gcsh – Glycine cleavage system H protein, Xenopus tropicalis

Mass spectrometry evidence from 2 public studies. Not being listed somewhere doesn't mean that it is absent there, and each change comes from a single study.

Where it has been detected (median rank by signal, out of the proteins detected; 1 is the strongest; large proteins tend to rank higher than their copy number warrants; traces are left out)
embryo  rank 780 of 1900 (1 study)
back skin  rank 860 of 2100 (1 study)
toe tip  rank 1000 of 2300 (1 study)
toe tip with claw  rank 970 of 2100 (1 study)